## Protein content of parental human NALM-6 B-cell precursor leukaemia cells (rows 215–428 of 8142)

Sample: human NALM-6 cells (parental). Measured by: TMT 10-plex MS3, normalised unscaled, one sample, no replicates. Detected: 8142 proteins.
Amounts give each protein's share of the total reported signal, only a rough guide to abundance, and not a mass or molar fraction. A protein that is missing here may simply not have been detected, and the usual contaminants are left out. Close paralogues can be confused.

rank	gene	accession	abundance (%)
215	GART	P22102	0.066
216	KIF11	P52732	0.065
217	PSIP1	O75475	0.065
218	COPB1	P53618	0.065
219	NSUN2	Q08J23	0.065
220	PABPC4	Q13310	0.065
221	CENPF	P49454	0.064
222	EIF3B	P55884	0.064
223	MDH2	P40926	0.064
224	ATP1A1	P05023	0.064
225	RPS3A	P61247	0.064
226	KARS	GENCDS_ENST00000302445.7	0.063
227	DIAPH1	O60610	0.063
228	SAFB	Q15424	0.063
229	EEF1G	P26641	0.063
230	UTRN	P46939	0.063
231	COPB2	P35606	0.063
232	SRRT	Q9BXP5	0.063
233	WDHD1	O75717	0.062
234	RB1	P06400	0.062
235	BAZ1B	Q9UIG0	0.062
236	FUBP1	Q96AE4	0.062
237	UBTF	P17480	0.062
238	MTREX	P42285	0.062
239	CAPZB	P47756	0.062
240	TMPO	GENCDS_ENST00000266732.8	0.062
241	RPL23A	P62750	0.061
242	XPO1	O14980	0.061
243	PSMD1	Q99460	0.061
244	TARS	GENCDS_ENST00000265112.7	0.061
245	HEATR1	Q9H583	0.061
246	STAG2	Q8N3U4	0.06
247	SLC25A5	P05141	0.06
248	HCFC1	P51610	0.06
249	HYOU1	Q9Y4L1	0.06
250	RRM1	P23921	0.06
251	RPS2	P15880	0.06
252	UGGT1	Q9NYU2	0.06
253	EPB41L2	O43491	0.06
254	CNOT1	A5YKK6	0.06
255	TFRC	P02786	0.06
256	GANAB	Q14697	0.06
257	ACACA	Q13085	0.059
258	SHMT2	P34897	0.059
259	ACTN1	P12814	0.059
260	LAP3	P28838	0.059
261	H2AFY	GENCDS_ENST00000510038.1	0.059
262	RPL7A	P62424	0.059
263	KIF4A	O95239	0.059
264	WDR1	O75083	0.058
265	NUP93	Q8N1F7	0.058
266	NOP56	O00567	0.058
267	USP14	P54578	0.058
268	MYCBP2	O75592	0.058
269	ILF2	Q12905	0.058
270	RPLP0	P05388	0.058
271	LMNB2	Q03252	0.058
272	FKBP5	Q13451	0.058
273	RAD50	Q92878	0.058
274	DDX3X	O00571	0.057
275	GOT2	P00505	0.057
276	RBMX	P38159	0.057
277	RSL1D1	O76021	0.057
278	GOLGB1	Q14789	0.057
279	MYL6	P60660	0.057
280	NPEPPS	P55786	0.057
281	RAN	P62826	0.057
282	C1QBP	Q07021	0.057
283	TRAP1	Q12931	0.057
284	LONP1	P36776	0.056
285	PDCD11	Q14690	0.056
286	EFTUD2	Q15029	0.056
287	GARS	GENCDS_ENST00000389266.7	0.056
288	ARPC2	O15144	0.055
289	DNTT	P04053	0.055
290	PSMD2	Q13200	0.055
291	SET	Q01105	0.055
292	MCM7	P33993	0.055
293	AHCY	P23526	0.055
294	PTPN6	P29350	0.055
295	DARS	GENCDS_ENST00000264161.8	0.055
296	OPA1	O60313	0.055
297	PRPF40A	O75400	0.055
298	RARS	GENCDS_ENST00000231572.7	0.054
299	RPS4X	P62701	0.054
300	AKAP12	Q02952	0.054
301	RANBP1	P43487	0.054
302	PUF60	Q9UHX1	0.054
303	RCC2	Q9P258	0.054
304	YWHAH	Q04917	0.054
305	PSAT1	Q9Y617	0.053
306	GENCDS_ENST00000399034.7	GENCDS_ENST00000399034.7	0.053
307	TRRAP	Q9Y4A5	0.053
308	SMARCC1	Q92922	0.053
309	ANP32A	P39687	0.053
310	CBX3	Q13185	0.053
311	CLIC1	O00299	0.053
312	PPA1	Q15181	0.053
313	ARF1	P84077	0.052
314	SART3	Q15020	0.052
315	DNAJC7	Q99615	0.052
316	ATAD2	Q6PL18	0.052
317	RPL23	P62829	0.052
318	EIF4A3	P38919	0.052
319	CEP170	Q5SW79	0.052
320	FABP5	Q01469	0.052
321	RUVBL2	Q9Y230	0.052
322	RCSD1	Q6JBY9	0.052
323	RPN1	P04843	0.052
324	CACYBP	Q9HB71	0.051
325	PNN	Q9H307	0.051
326	SSRP1	Q08945	0.051
327	TPM4	P67936	0.051
328	PAK2	Q13177	0.051
329	ATXN2L	Q8WWM7	0.051
330	NUP205	Q92621	0.051
331	EIF4G2	P78344	0.051
332	ABCE1	P61221	0.051
333	XPO5	Q9HAV4	0.05
334	FERMT3	Q86UX7	0.05
335	PFKM	P08237	0.05
336	EIF5A	P63241	0.05
337	SMARCC2	Q8TAQ2	0.05
338	PSME2	Q9UL46	0.05
339	PHB2	Q99623	0.05
340	MTA2	O94776	0.05
341	IMPDH2	P12268	0.05
342	GSTP1	P09211	0.05
343	GLUD1	P00367	0.05
344	CYFIP2	Q96F07	0.05
345	GPI	P06744	0.049
346	RPSA	P08865	0.049
347	HSD17B4	P51659	0.049
348	DDX1	Q92499	0.049
349	ACO2	Q99798	0.049
350	DDX23	Q9BUQ8	0.049
351	SRRM2	Q9UQ35	0.049
352	PPP5C	P53041	0.049
353	FH	P07954	0.049
354	PPIB	P23284	0.049
355	UBA6	A0AVT1	0.049
356	DDX19A	Q9NUU7	0.049
357	NUP153	P49790	0.049
358	LTA4H	P09960	0.049
359	VDAC2	P45880	0.049
360	ROCK1	Q13464	0.049
361	RPS6	P62753	0.048
362	RPA1	P27694	0.048
363	SLK	Q9H2G2	0.048
364	HSPE1	P61604	0.048
365	THOC2	Q8NI27	0.048
366	MAP1B	P46821	0.048
367	ANXA4	P09525	0.048
368	MTDH	Q86UE4	0.048
369	PFKP	Q01813	0.048
370	RBM25	P49756	0.048
371	PABPC1	P11940	0.048
372	RPL17-C18orf32	GENCDS_ENST00000584895.5	0.048
373	CCAR2	Q8N163	0.048
374	PNPT1	Q8TCS8	0.047
375	RFC1	P35251	0.047
376	UPF1	Q92900	0.047
377	PPP2R1A	P30153	0.047
378	NUP210	Q8TEM1	0.047
379	VARS	GENCDS_ENST00000375663.7	0.047
380	PGAM1	P18669	0.047
381	RUVBL1	Q9Y265	0.047
382	MDH1	P40925	0.046
383	PRDX6	P30041	0.046
384	RECQL	P46063	0.046
385	NARS	GENCDS_ENST00000256854.9	0.046
386	FANCI	Q9NVI1	0.046
387	PSMC5	P62195	0.046
388	ADA	P00813	0.046
389	ERAP1	Q9NZ08	0.046
390	PRPF6	O94906	0.046
391	COPG1	Q9Y678	0.046
392	BCAP31	P51572	0.046
393	FUS	P35637	0.046
394	EEA1	Q15075	0.046
395	SUPT6H	Q7KZ85	0.046
396	YLPM1	P49750	0.045
397	NSF	P46459	0.045
398	FARSB	Q9NSD9	0.045
399	CORO1A	P31146	0.045
400	XRN2	Q9H0D6	0.045
401	UBA2	Q9UBT2	0.045
402	EEF1D	P29692	0.045
403	HDLBP	Q00341	0.045
404	SART1	O43290	0.045
405	HTATSF1	O43719	0.045
406	SRSF1	Q07955	0.045
407	INPP5D	Q92835	0.045
408	SLC25A3	Q00325	0.045
409	NOP58	Q9Y2X3	0.045
410	CBX5	P45973	0.045
411	RPS7	P62081	0.045
412	DOCK10	Q96BY6	0.045
413	PSMA4	P25789	0.045
414	EIF3CL	B5ME19	0.045
415	PGM2	Q96G03	0.045
416	AHCTF1	Q8WYP5	0.045
417	PSMC1	P62191	0.045
418	PDS5A	Q29RF7	0.044
419	BTK	Q06187	0.044
420	G6PD	P11413	0.044
421	BCLAF1	Q9NYF8	0.044
422	DLD	P09622	0.044
423	CTPS1	P17812	0.044
424	ST13	P50502	0.044
425	PRKCSH	P14314	0.044
426	CAPN1	P07384	0.044
427	CDC5L	Q99459	0.044
428	POLR2B	P30876	0.044